Title: A0A287WYA4 (PfkB domain-containing protein) in Hordeum vulgare

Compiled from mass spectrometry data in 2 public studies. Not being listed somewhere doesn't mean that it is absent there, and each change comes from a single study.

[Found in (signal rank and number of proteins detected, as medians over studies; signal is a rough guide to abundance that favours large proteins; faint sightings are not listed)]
- root; no. 300 of 1900 (1 study)
- shoot; no. 420 of 1800 (1 study)
- root tip; no. 950 of 3900 (1 study)

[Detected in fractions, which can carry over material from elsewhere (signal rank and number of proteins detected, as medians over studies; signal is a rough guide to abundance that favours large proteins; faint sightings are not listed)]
- root tip, chromosome-depleted fraction; no. 230 of 4200 (1 study)
- root tip, chromosomes; no. 290 of 3400 (1 study)